== Metabolites detected in cultured human ovarian carcinoma and fallopian tube epithelial cell lines (1 to 210 of 630) ==

A panel of human ovarian carcinoma cell lines, mostly classed as high-grade serous, was grown alongside an immortalized normal fallopian tube epithelial line, which stands in for the tissue that high-grade serous cancer is thought to arise from. The lines were kept in several different base media, each with fetal bovine serum. Cells were collected by scraping, extracted with methanol and profiled by untargeted liquid chromatography–mass spectrometry in both positive and negative ion modes. The lines were untreated, and this list pools them all.

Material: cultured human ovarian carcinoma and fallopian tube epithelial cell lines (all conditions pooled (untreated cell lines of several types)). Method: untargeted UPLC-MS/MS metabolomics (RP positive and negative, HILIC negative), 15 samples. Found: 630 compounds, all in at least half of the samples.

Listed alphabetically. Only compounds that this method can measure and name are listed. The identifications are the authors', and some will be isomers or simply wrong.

  1-Methyladenosine
  1-Methylhistidine
  1-Methylimidazoleacetic acid
  1-Methylinosine
  1-Methylnicotinamide
  1-Pyrroline-5-carboxylic acid
  13-HODE or 9-HODE
  15-Methylpalmitic acid
  16-Hydroxypalmitic acid
  17-Methylstearic acid
  2'-Deoxycytidine
  2'-Deoxyinosine
  2'-Deoxyuridine
  2'-O-Methylcytidine
  2-Aminoadipic acid
  2-Aminobutyric acid
  2-Aminophenol sulfate
  2-Hydroxyadipic acid
  2-Hydroxybutyric acid or 2-Hydroxyisobutyric acid
  2-Hydroxydecanoic acid
  2-Hydroxyglutaric acid
  2-Hydroxyisovaleric acid
  2-Hydroxypalmitic acid
  2-Hydroxystearic acid
  2-Methylbutyrylglycine
  2-Methylcitric acid or Homocitric acid
  2-Oxoglutaric acid
  2-Phosphoglyceric acid
  3'-AMP
  3'-GMP
  3'-UMP
  3-(4-Hydroxyphenyl)lactic acid
  3-Aminoisobutyric acid
  3-Hydroxy-2-ethylpropionic acid
  3-Hydroxy-3-methylglutaric acid
  3-Hydroxybutyrylcarnitine
  3-Hydroxydecanoic acid
  3-Hydroxydodecanoic acid
  3-Hydroxyhexadecanoic acid
  3-Hydroxyisobutyric acid
  3-Hydroxyisovaleric acid
  3-Hydroxyoctanoic acid
  3-Ketosphinganine
  3-Methoxytyrosine
  3-Methyl-2-oxobutanoic acid
  3-Methylcytidine
  3-Methylglutaconic acid
  3-Methylhistidine
  3-Phosphoglyceric acid
  3-Ureidopropionic acid
  4-Acetamidobenzoic acid
  4-Acetamidobutanoic acid
  4-Guanidinobutanoic acid
  4-Hydroxyglutamic acid
  4-Hydroxynonenal-glutathione
  4-Hydroxyphenylpyruvic acid
  4-Methyl-2-oxopentanoic acid
  4-Methylcatechol sulfate
  4-Pyridoxic acid
  5'-Methylthioadenosine
  5-(Galactosylhydroxy)lysine
  5-Aminovaleric acid
  5-Hydroxyindoleacetic acid
  5-Hydroxylysine
  5-Methylcytidine
  5-Methyltetrahydrofolic acid
  5-Methyluridine
  5-Phosphoribosyl diphosphate
  6-Oxopiperidine-2-carboxylic acid
  6-Phosphogluconic acid
  7-Dehydrocholesterol
  7-Hydroxycholesterol
  7-Methylguanine
  Acetyl-CoA
  Acetylcholine
  Acetylphosphate
  Aconitic acid
  Adenine
  Adenosine
  Adenylosuccinic acid
  Adipic acid
  ADMA or SDMA
  ADP
  ADP-ribose
  Alanine
  Allantoin
  allo-Threonine
  alpha-Tocopherol
  AMP
  Arabitol or Xylitol
  Arabonic acid or Xylonic acid
  Arachidonic acid
  Arginine
  Argininic acid (tentative)
  Argininosuccinic acid
  Asparagine
  Aspartic acid
  Benzoylcarnitine (tentative)
  beta-Alanine
  beta-Citrylglutamic acid
  beta-Guanidinopropionic acid
  Betaine
  Bilirubin
  Biotin
  Butyryl-CoA or Isobutyryl-CoA
  C-Glycosyltryptophan
  cAMP
  CAR 10:0
  CAR 10:1
  CAR 12:0
  CAR 14:0
  CAR 14:1 (tentative)
  CAR 16:0
  CAR 16:1 (tentative)
  CAR 17:0 (tentative)
  CAR 18:0
  CAR 18:1
  CAR 18:2 (tentative)
  CAR 20:0 (tentative)
  CAR 20:1 (tentative)
  CAR 20:2 (tentative)
  CAR 20:3 (tentative)
  CAR 20:4
  CAR 22:0 (tentative)
  CAR 22:1 (tentative)
  CAR 22:2 (tentative)
  CAR 22:3 (tentative)
  CAR 22:4 (tentative)
  CAR 22:5 (tentative)
  CAR 22:6 (tentative)
  CAR 24:0 (tentative)
  CAR 24:1 (tentative)
  CAR 24:2 (tentative)
  CAR 26:0 (tentative)
  CAR 26:1 (tentative)
  CAR 2:0
  CAR 3:0
  CAR 3:0;DC
  CAR 4:0
  CAR 5:0
  CAR 6:0
  CAR 6:0;DC
  CAR 8:0
  Carboxyethyl-GABA
  Carnitine
  Carnosine
  Catechol sulfate
  CDP
  CDP-choline
  CDP-ethanolamine
  Cer 17:1;O2/16:0 (tentative)
  Cer 18:0;O2/16:0
  Cer 18:0;O2/18:0 (tentative)
  Cer 18:1;O2/14:0 (tentative)
  Cer 18:1;O2/16:0
  Cer 18:1;O2/17:0 (tentative)
  Cer 18:1;O2/18:0 (tentative)
  Cer 18:2;O2/16:0 (tentative)
  Cer 18:2;O2/18:0 (tentative)
  Cer 18:2;O2/22:0 (tentative)
  Cer 20:1;O2/20:0 (tentative)
  Cer 38:1;O2 (tentative)
  Cer 40:2;O2 (tentative)
  Cer 42:3;O2 (tentative)
  Cholesterol
  Choline
  Citric acid
  Citrulline
  CMP
  CMP-N-acetylneuraminic acid
  CoA
  Creatine
  Creatinine
  CTP
  Cystathionine
  Cysteic acid
  Cysteine
  Cysteinylglycine
  Cystine
  Cytidine
  dADP
  dAMP
  dCMP
  Deoxycarnitine
  Deoxycholic acid
  Deoxyguanosine
  Dephospho-CoA
  DG 14:0_18:1 or DG 16:0_16:1 (tentative)
  DG 16:0_14:0
  DG 16:0_16:0 (tentative)
  DG 16:0_18:1 (tentative)
  DG 16:0_18:2 (tentative)
  DG 16:0_18:3 (tentative)
  DG 16:0_20:3 (tentative)
  DG 16:0_20:4 (tentative)
  DG 16:0_22:6 (tentative)
  DG 16:1_16:1 (tentative)
  DG 16:1_18:1 (tentative)
  DG 16:1_18:2 (tentative)
  DG 16:1_18:2 or DG 16:0_18:3 (tentative)
  DG 18:0_18:2 (tentative)
  DG 18:0_18:3 (tentative)
  DG 18:0_22:6 (tentative)
  DG 18:1_18:1 (tentative)
  DG 18:1_18:2
  DG 18:1_20:4 (tentative)
  DG 18:2_20:4 (tentative)
  DHA
  Diadenosine triphosphate
  Dihydroorotic acid

The list records which compounds were detected and is not ordered by amount. It spans central carbon metabolism, nucleotides, amino acids and their derivatives, acylcarnitines, and phospholipid and sphingolipid species, and many lipid assignments are marked tentative. Some entries are dietary or gut-microbial compounds such as cresol sulfates, hippuric acid and stachydrine, which most likely come from the serum in the medium and not from the cells' own metabolism.